# Trypanosoma cruzi TCDM_11736 Uncharacterized protein

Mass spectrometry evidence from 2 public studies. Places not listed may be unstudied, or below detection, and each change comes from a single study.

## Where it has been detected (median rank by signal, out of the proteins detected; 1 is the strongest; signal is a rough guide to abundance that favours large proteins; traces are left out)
• cultured cells; no. 1300 of 3400 (2 studies, 630 to 2000)
• cultured cells (Trypanosoma cruzi with Rattus norvegicus); no. 1800 of 3100 (1 study)

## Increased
• metacyclic trypomastigotes vs epimastigotes — Trypanosoma cruzi Sylvio X10 metacyclic trypomastigotes purified from culture vs Trypanosoma cruzi Sylvio X10 epimastigotes from axenic culture — 3.8× (n=4)
• cell-derived trypomastigotes vs epimastigotes — Trypanosoma cruzi Sylvio X10 cell culture-derived trypomastigotes from infected H9-C2 cardiomyocyte cultures vs Trypanosoma cruzi Sylvio X10 epimastigotes from axenic culture — 2.1× (n=4)